**Secreted proteins in the conditioned medium of olive (Olea europaea) somatic embryogenic cultures**

Embryogenic lines of olive cv. 'Galega vulgar', first established from radicles and cotyledons of zygotic embryos, were grown in liquid culture. The conditioned medium holds proteins released by the cells. It was collected, centrifuged, passed through 0.45 and 0.22 µm filters, then freeze-dried and precipitated before shotgun LC-MS/MS. Such secreted molecules are thought to influence whether olive tissue can form somatic embryos, a process that is hard to trigger in adult olive tissue.

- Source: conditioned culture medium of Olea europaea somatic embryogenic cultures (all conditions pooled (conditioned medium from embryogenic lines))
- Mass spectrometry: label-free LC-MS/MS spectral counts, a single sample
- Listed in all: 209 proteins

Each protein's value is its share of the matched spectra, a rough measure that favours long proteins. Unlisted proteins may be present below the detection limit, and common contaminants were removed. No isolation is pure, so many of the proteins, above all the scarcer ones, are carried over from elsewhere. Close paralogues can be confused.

PRp27-like protein (OLEA9_A082513) [I6ZPI0]: 11%; Alpha-amylase (OLEA9_A107888) [A0A8S0PKP6]: 7.1%; Glucan endo-1,3-beta-glucosidase, acidic-like (OLEA9_A066957) [A0A8S0T8E1]: 6.2%; Basic 7S globulin-like (OLEA9_A000462) [A0A8S0VLB5]: 6%; Peroxidase (OLEA9_A080479) [A0A8S0PG50]: 4.7%; Peroxidase (OLEA9_A000398) [A0A8S0QYF1]: 3.8%; Beta-xylosidase alpha-L-arabinofuranosidase 2-like (OLEA9_A062204) [A0A8S0P6X0]: 3.3%; Probable 6-phosphogluconolactonase (OLEA9_A106183) [A0A8S0UHM9]: 2.6%; chitinase (OLEA9_A010255) [A0A8S0U4B5]: 2.4%; Fasciclin-like arabinogalactan 1 (OLEA9_A015667) [A0A8S0SSC1]: 2%.
Glucan endo-1,3-beta-glucosidase, acidic-like (OLEA9_A106246) [A0A8S0UQC7]: 2%; Berberine bridge enzyme-like 21 (OLEA9_A087760) [A0A8S0TPM4]: 1.8%; Gnk2-homologous domain-containing protein (OLEA9_A061082) [A0A8S0PDB5]: 1.8%; Pathogenesis-related R major form (OLEA9_A044804) [A0A8S0QR96]: 1.6%; glucan endo-1,3-beta-D-glucosidase (OLEA9_A035282) [A0A8S0Q9V1]: 1.6%; Bark storage A (OLEA9_A019859) [A0A8S0S109]: 1.5%; Peroxidase (OLEA9_A024386) [A0A8S0U4X4]: 1.4%; glucan endo-1,3-beta-D-glucosidase (OLEA9_A078014) [A0A8S0UNL5]: 1.3%; Germin 2-1 isoform X1 (OLEA9_A104942) [A0A8S0QK06]: 1.1%; AB hydrolase-1 domain-containing protein (OLEA9_A059030) [A0A8S0R9R4]: 1.1%.
ASPARTIC PROTEASE IN GUARD CELL 1-like (OLEA9_A087094) [A0A8S0S7R2]: 0.95%; chitinase (OLEA9_A060505) [A0A8S0PUT7]: 0.85%; Subtilisin-like protease (OLEA9_A038678) [A0A8S0Q1I6]: 0.74%; Peroxidase (OLEA9_A060089) [A0A8S0RBM1]: 0.72%; Probable glucan 1,3-beta-glucosidase A (OLEA9_A051307) [A0A8S0TCS7]: 0.67%; Cytochrome b561 and DOMON domain-containing At3g25290-like (OLEA9_A029057) [A0A8S0QED5]: 0.67%; Actinidain (OLEA9_A100865) [A0A8S0SY79]: 0.65%; glycerophosphodiester phosphodiesterase (OLEA9_A085544) [A0A8S0PVG8]: 0.61%; Polyubiquitin-A isoform X2 (OLEA9_A084643) [A0A8S0QG50]: 0.61%; Early nodulin 1 (OLEA9_A119526) [A0A8S0V2S5]: 0.61%.
L-ascorbate oxidase homolog (OLEA9_A064167) [A0A8S0QN07]: 0.5%; Salicylic acid-binding 2 (OLEA9_A038228) [A0A8S0U4K2]: 0.48%; L-ascorbate oxidase homolog (OLEA9_A048283) [A0A8S0UG91]: 0.46%; Alpha-mannosidase (OLEA9_A112266) [A0A8S0RG03]: 0.46%; Xyloglucan endotransglucosylase/hydrolase (OLEA9_A090863) [A0A8S0PEP9]: 0.46%; FAS1 domain-containing protein (OLEA9_A028761) [A0A8S0RQB3]: 0.43%; MLP 423 (OLEA9_A002872) [A0A8S0QX97]: 0.41%; Ricin B, lectin domain, Glycoside hydrolase (OLEA9_A045897) [A0A8S0R3V0]: 0.41%; Expansin-B2 (OLEA9_A033227) [A0A8S0QP76]: 0.39%; Fructose-bisphosphate aldolase (OLEA9_A013240) [A0A8S0SQ16]: 0.39%.
Subtilisin-like protease (OLEA9_A107347) [A0A8S0TEQ9]: 0.39%; Peroxidase (OLEA9_A071832) [A0A8S0UPS3]: 0.37%; Thaumatin (OLEA9_A095209) [A0A8S0RX68]: 0.37%; Malate dehydrogenase (OLEA9_A015830) [A0A8S0USN8]: 0.33%; glucan endo-1,3-beta-D-glucosidase (OLEA9_A056682) [A0A8S0V5F8]: 0.3%; Uncharacterized protein (OLEA9_A088712) [A0A8S0TJM6]: 0.3%; Peroxidase (OLEA9_A077409) [A0A8S0VKP1]: 0.3%; Superoxide dismutase (OLEA9_A108938) [A0A8S0QZH7]: 0.3%; Alpha-mannosidase (OLEA9_A030992) [A0A8S0TS79]: 0.3%; Alpha-xylosidase 1-like (OLEA9_A069739) [A0A8S0VLH7]: 0.28%.
Polygalacturonase At1g48100 (OLEA9_A080943) [A0A8S0RVA2]: 0.28%; Glucan endo-1,3-beta-glucosidase 4-like (OLEA9_A109095) [A0A8S0S9H9]: 0.28%; Gnk2-homologous domain-containing protein (OLEA9_A062996) [A0A8S0UAN8]: 0.28%; DUF7705 domain-containing protein (OLEA9_A024198) [A0A8S0PMU4]: 0.26%; FAS1 domain-containing protein (OLEA9_A056675) [A0A8S0VKV6]: 0.26%; Alpha-galactosidase (OLEA9_A040723) [A0A8S0QJ11]: 0.26%; Transaldolase (OLEA9_A087160) [A0A8S0RF58]: 0.24%; Lactoylglutathione lyase glyoxalase I family (OLEA9_A080498) [A0A8S0QBF4]: 0.22%; Aspartyl protease family 1-like (OLEA9_A018714) [A0A8S0UXH0]: 0.22%; Dirigent protein (OLEA9_A112135) [A0A8S0TCX9]: 0.22%.
glucan endo-1,3-beta-D-glucosidase (OLEA9_A012494) [A0A8S0VAB7]: 0.22%; Peroxidase (OLEA9_A064890) [A0A8S0PTA3]: 0.22%; Desiccation-related protein PCC13-62 (OLEA9_A063786) [A0A8S0QVT6]: 0.22%; Beta-glucosidase 46-like (OLEA9_A071571) [A0A8S0UYD8]: 0.22%; Lactoylglutathione lyase (OLEA9_A017015) [A0A8S0QBM2]: 0.22%; rhamnogalacturonan endolyase (OLEA9_A083578) [A0A8S0TRG4]: 0.22%; Malate dehydrogenase (OLEA9_A115606) [A0A8S0R4I4]: 0.22%; monodehydroascorbate reductase (NADH) (OLEA9_A114359) [A0A8S0QX00]: 0.2%; Subtilisin-like protease (OLEA9_A053508) [A0A8S0TDP1]: 0.2%; Pectin acetylesterase (OLEA9_A082062) [A0A8S0SN86]: 0.17%.
Non-specific lipid transfer GPI-anchored 1 (OLEA9_A102039) [A0A8S0SEN6]: 0.17%; Protein disulfide-isomerase (OLEA9_A061423) [A0A8S0RPL4]: 0.17%; Receptor-like serine/threonine-protein kinase (OLEA9_A044358) [A0A8S0SM42]: 0.17%; Gnk2-homologous domain-containing protein (OLEA9_A119150) [A0A8S0UKQ9]: 0.17%; monodehydroascorbate reductase (NADH) (OLEA9_A103723) [A0A8S0U2B1]: 0.17%; Uncharacterized protein LOC105163554 (OLEA9_A108920) [A0A8S0VEG8]: 0.17%; Isoflavone reductase (OLEA9_A033616) [A0A8S0Q2Q0]: 0.17%; glucan endo-1,3-beta-D-glucosidase (OLEA9_A012125) [A0A8S0UZU9]: 0.17%; Sialate O-acetylesterase domain-containing protein (OLEA9_A025197) [A0A8S0P8P7]: 0.17%; Dihydroflavonol 4-reductase (OLEA9_A025790) [A0A8S0U5I4]: 0.17%.
LysM domain-containing GPI-anchored 2 (OLEA9_A057137) [A0A8S0PZ30]: 0.15%; Actinidain (OLEA9_A008835) [A0A8S0PMI3]: 0.15%; PI-PLC X domain-containing At5g67130-like isoform X1 (OLEA9_A073196) [A0A8S0PF27]: 0.15%; Dirigent protein (OLEA9_A045932) [A0A8S0SI36]: 0.15%; alpha-L-fucosidase (OLEA9_A001318) [A0A8S0UXL8]: 0.15%; Triosephosphate isomerase, cytosolic (OLEA9_A062295) [A0A8S0T1S2]: 0.15%; GDSL esterase lipase At5g45670-like (OLEA9_A086716) [A0A8S0P6S0]: 0.15%; Lysosomal beta glucosidase-like (OLEA9_A012049) [A0A8S0Q7I5]: 0.15%; glutathione transferase (OLEA9_A018645) [A0A8S0QKB0]: 0.15%; Luminal-binding 5 (OLEA9_A032040) [A0A8S0VJJ9]: 0.15%.
Cytochrome b561 and DOMON domain-containing At5g47530-like (OLEA9_A106414) [A0A8S0UDG1]: 0.15%; Transmembrane protein (OLEA9_A016565) [A0A8S0PQ33]: 0.13%; non-specific serine/threonine protein kinase (OLEA9_A007915) [A0A8S0V4D3]: 0.13%; L-ascorbate oxidase homolog (OLEA9_A060678) [A0A8S0Q0P7]: 0.13%; Glucan 1,3-beta-glucosidase A-like (OLEA9_A033224) [A0A8S0SUE5]: 0.13%; Early nodulin 1 (OLEA9_A004004) [A0A8S0RAZ3]: 0.13%; Berberine bridge enzyme-like 15 (A0A8S0QCY1): 0.13%; Carbohydrate binding domain-containing (OLEA9_A030658) [A0A8S0T8H2]: 0.13%; Beta-galactosidase (OLEA9_A061726) [A0A8S0S0I1]: 0.13%; Serpin-ZX-like (OLEA9_A099013) [A0A8S0QAK5]: 0.13%.
non-reducing end alpha-L-arabinofuranosidase (OLEA9_A093401) [A0A8S0T9M2]: 0.13%; Fructose-bisphosphate aldolase (OLEA9_A031108) [A0A8S0R4B0]: 0.13%; Cannabidiolic acid synthase-like (OLEA9_A074244) [A0A8S0S125]: 0.13%; Carboxypeptidase (OLEA9_A077515) [A0A8S0QF17]: 0.13%; 2-hydroxyisoflavanone dehydratase-like (OLEA9_A106148) [A0A8S0SRF7]: 0.13%; Monocopper oxidase SKS1 (OLEA9_A011547) [A0A8S0V274]: 0.13%; glutathione transferase (OLEA9_A024298) [A0A8S0TV38]: 0.13%; glutathione transferase (OLEA9_A103647) [A0A8S0T655]: 0.13%; Non-specific lipid-transfer protein (OLEA9_A024797) [A0A8S0PI75]: 0.11%; Fasciclin-like arabinogalactan 4 (OLEA9_A024422) [A0A8S0UWA2]: 0.11%.
Berberine bridge enzyme-like 8 (OLEA9_A058278) [A0A8S0TRU7]: 0.11%; Aspartyl protease AED3-like (OLEA9_A102087) [A0A8S0PFA9]: 0.11%; Aspartyl protease family 2-like (OLEA9_A083971) [A0A8S0U6J1]: 0.11%; SCP domain-containing protein (OLEA9_A002857) [A0A8S0QNP0]: 0.11%; Gamma-interferon-inducible lysosomal thiol reductase-like (OLEA9_A075771) [A0A8S0T7S4]: 0.11%; Aspergillus nuclease S1 (OLEA9_A043491) [A0A8S0UKN2]: 0.11%; non-specific serine/threonine protein kinase (OLEA9_A017622) [A0A8S0RT92]: 0.11%; Leucine-rich repeat 1-like (OLEA9_A053241) [A0A8S0TVX9]: 0.11%; Fructose-bisphosphate aldolase (OLEA9_A093842) [A0A8S0SBM6]: 0.11%; HIPL1 -like (OLEA9_A062383) [A0A8S0RKQ5]: 0.11%.
Lactoylglutathione lyase (OLEA9_A067213) [A0A8S0R0X9]: 0.11%; Purple acid phosphatase (OLEA9_A067785) [A0A8S0QXU5]: 0.11%; Beta-fructofuranosidase, insoluble isoenzyme 1-like (OLEA9_A077201) [A0A8S0QXA7]: 0.11%; Aspartic proteinase-like protein 2 (OLEA9_A082196) [A0A8S0QS57]: 0.11%; Pectinesterase (OLEA9_A027176) [A0A8S0Q327]: 0.11%; glucan endo-1,3-beta-D-glucosidase (OLEA9_A082928) [A0A8S0PFB1]: 0.11%; glucan endo-1,3-beta-D-glucosidase (OLEA9_A044787) [A0A8S0P6Z0]: 0.11%; Carboxymethylenebutenolidase homolog (OLEA9_A009625) [A0A8S0Q4M9]: 0.11%; Probable polygalacturonase (OLEA9_A119746) [A0A8S0QE54]: 0.11%; Expansin-like A2 (OLEA9_A104782) [A0A8S0RS80]: 0.11%.
Heat shock cognate 70 kDa 2 (OLEA9_A060547) [A0A8S0RSC6]: 0.11%; Beta-glucosidase 3B-like (OLEA9_A107405) [A0A8S0RTQ5]: 0.11%; Peroxidase (OLEA9_A050416) [A0A8S0SSW9]: 0.11%; Trichome birefringence-like N-terminal domain-containing protein (OLEA9_A010460) [A0A8S0SV34]: 0.11%; non-specific serine/threonine protein kinase (OLEA9_A098306) [A0A8S0RXT1]: 0.087%; Thaumatin-like protein (OLEA9_A062898) [A0A8S0SRQ4]: 0.087%; Pollen Ole e 1 allergen and extensin family protein (OLEA9_A030786) [A0A8S0QMJ2]: 0.087%; Thaumatin-like protein (OLEA9_A078803) [A0A8S0PZR7]: 0.087%; Aspartic ase 2 isoform X2 (OLEA9_A105161) [A0A8S0V9X8]: 0.087%; Early nodulin 2 (OLEA9_A027643) [A0A8S0VBU2]: 0.087%.
Triosephosphate isomerase, chloroplastic (OLEA9_A090385) [A0A8S0VCJ3]: 0.087%; FAS1 domain-containing protein (OLEA9_A084338) [A0A8S0S033]: 0.087%; Peroxidase (OLEA9_A099911) [A0A8S0SAY0]: 0.087%; FAS1 domain-containing protein (OLEA9_A080319) [A0A8S0SC78]: 0.087%; Non-specific lipid-transfer protein (OLEA9_A021038) [A0A8S0U811]: 0.087%; Uncharacterized protein (OLEA9_A049405) [A0A8S0VJZ4]: 0.087%; LYK5 (OLEA9_A084278) [A0A8S0Q9A2]: 0.087%; Somatic embryogenesis receptor kinase 4 (OLEA9_A009224) [A0A8S0U0H3]: 0.087%; Uncharacterized protein LOC111412063 (OLEA9_A090475) [A0A8S0P6C8]: 0.087%; Protein ASPARTIC PROTEASE IN GUARD CELL 1 (OLEA9_A079503) [A0A8S0T5P0]: 0.087%.
L-ascorbate oxidase homolog (OLEA9_A039502) [A0A8S0SQM8]: 0.087%; non-specific serine/threonine protein kinase (OLEA9_A048653) [A0A8S0S9F2]: 0.087%; Lysosomal beta glucosidase-like (OLEA9_A013920) [A0A8S0T5S5]: 0.087%; Probable LRR receptor-like serine threonine-kinase At1g67720 (OLEA9_A060670) [A0A8S0PU69]: 0.087%; Kunitz trypsin inhibitor 2-like (OLEA9_A059281) [A0A8S0PQS7]: 0.087%; beta-fructofuranosidase (OLEA9_A120854) [A0A8S0PQK6]: 0.087%; Sialidase domain-containing protein (OLEA9_A077871) [A0A8S0PHG3]: 0.087%; Uncharacterized protein LOC111374345 (OLEA9_A001395) [A0A8S0PHE8]: 0.087%; 5-methyltetrahydropteroyltriglutamate--homocysteine S-methyltransferase (OLEA9_A118727) [A0A8S0PDL3]: 0.087%; Kunitz trypsin inhibitor 2-like (OLEA9_A095847) [A0A8S0PCW4]: 0.087%.
Subtilisin-like protease (OLEA9_A106094) [A0A8S0QW94]: 0.087%; Aspartic ase 1 (OLEA9_A000469) [A0A8S0SQQ5]: 0.087%; Xyloglucan endotransglucosylase/hydrolase (OLEA9_A116773) [A0A8S0QVY6]: 0.087%; Pectin acetylesterase (OLEA9_A033853) [A0A8S0PWG8]: 0.087%; glycerophosphodiester phosphodiesterase (OLEA9_A104488) [A0A8S0VPB1]: 0.087%; Deoxyuridine 5'-triphosphate nucleotidohydrolase (OLEA9_A030193) [A0A8S0V2Y0]: 0.087%; HIPL1 -like (OLEA9_A059775) [A0A8S0TW60]: 0.087%; Alpha-L-fucosidase 2-like isoform X1 (OLEA9_A067845) [A0A8S0TTD0]: 0.087%; Bark storage A (OLEA9_A098060) [A0A8S0S1B7]: 0.065%; LRR receptor-like serine threonine- kinase GSO1 (OLEA9_A048014) [A0A8S0RZH2]: 0.065%.
Vacuolar-processing enzyme (OLEA9_A104994) [A0A8S0U273]: 0.065%; Fasciclin-like arabinogalactan 2 (OLEA9_A062237) [A0A8S0TYQ9]: 0.065%; glucan endo-1,3-beta-D-glucosidase (OLEA9_A052123) [A0A8S0T7F3]: 0.065%; glutaredoxin-dependent peroxiredoxin (OLEA9_A090435) [A0A8S0SUU7]: 0.065%; chitinase (OLEA9_A032682) [A0A8S0SIG5]: 0.065%; Germin-like protein (OLEA9_A057967) [A0A8S0QM17]: 0.065%; Heat shock cognate 70 kDa 2-like (OLEA9_A027988) [A0A8S0PN01]: 0.065%; ASPARTIC PROTEASE IN GUARD CELL 1 (OLEA9_A066084) [A0A8S0UZV4]: 0.065%; Aldo-keto reductase family 4 member C9-like (OLEA9_A030293) [A0A8S0PP39]: 0.065%; Non-specific lipid-transfer -like (OLEA9_A096413) [A0A8S0SHW3]: 0.065%.
NAD(P)-binding domain-containing protein (OLEA9_A082292) [A0A8S0QCN9]: 0.065%; Polygalacturonase inhibitor-like (OLEA9_A036088) [A0A8S0PUF6]: 0.065%; Purple acid phosphatase (OLEA9_A027372) [A0A8S0UP65]: 0.065%; 3-hydroxyisobutyryl-CoA hydrolase (OLEA9_A051050) [A0A8S0VPV2]: 0.065%; Xyloglucan endotransglucosylase/hydrolase (OLEA9_A031528) [A0A8S0V9L1]: 0.065%; glucan endo-1,3-beta-D-glucosidase (OLEA9_A089990) [A0A8S0RXB2]: 0.065%; Berberine bridge enzyme-like 21 (OLEA9_A020299) [A0A8S0RWJ1]: 0.065%; Carboxypeptidase (OLEA9_A106576) [A0A8S0VP13]: 0.065%; PI-PLC X domain-containing At5g67130-like (OLEA9_A040140) [A0A8S0RD92]: 0.065%; Heat shock cognate 70 kDa 2-like (OLEA9_A103785) [A0A8S0TEC5]: 0.065%.
DUF7705 domain-containing protein (OLEA9_A022129) [A0A8S0TJ04]: 0.065%; ATP:AMP phosphotransferase (OLEA9_A040737) [A0A8S0V1E3]: 0.065%; Basic endochitinase-like (OLEA9_A087887) [A0A8S0PFC4]: 0.065%; Carboxypeptidase (OLEA9_A092955) [A0A8S0PGQ5]: 0.065%; Thiamine pyrophosphokinase (OLEA9_A060261) [A0A8S0QZU0]: 0.065%; Heparanase 3 (OLEA9_A040665) [A0A8S0R0W9]: 0.065%; Acid phosphatase 1 (OLEA9_A002031) [A0A8S0RHZ7]: 0.065%; Beta-hexosaminidase (OLEA9_A097217) [A0A8S0RP86]: 0.065%; Patatin (OLEA9_A060460) [A0A8S0RPR0]: 0.065%; Basic 7S globulin-like (OLEA9_A081016) [A0A8S0SD14]: 0.065%.
Basic 7S globulin-like (OLEA9_A002015) [A0A8S0SQN9]: 0.065%; methionine--tRNA ligase (OLEA9_A105213) [A0A8S0ST53]: 0.065%; PI-PLC X domain-containing At5g67130 (OLEA9_A037453) [A0A8S0T9N5]: 0.065%; glucan endo-1,3-beta-D-glucosidase (OLEA9_A092527) [A0A8S0U9X9]: 0.065%; Protein disulfide-isomerase (OLEA9_A102803) [A0A8S0UAB0]: 0.065%; Aspartate aminotransferase (OLEA9_A036361) [A0A8S0UCT8]: 0.065%; Omega-amidase, chloroplastic-like (OLEA9_A102277) [A0A8S0UI48]: 0.065%; phosphoglycolate phosphatase (OLEA9_A045344) [A0A8S0UWN1]: 0.065%; Pectinesterase (OLEA9_A018498) [A0A8S0V7Q0]: 0.065%.

Most of the top entries are typical apoplastic proteins: acidic glucan endo-1,3-beta-glucosidases, chitinases, several class III peroxidases, a germin, thaumatin and other pathogenesis-related proteins. Cell-wall remodelling enzymes such as beta-xylosidase, xyloglucan endotransglucosylase, expansin and polygalacturonases are also present, along with fasciclin-like arabinogalactan proteins. A few cytosolic enzymes, such as fructose-bisphosphate aldolase and malate dehydrogenase, are found at low levels and may come from lysed cells rather than true secretion. Values are each protein's percentage share of the total spectra, not absolute amounts.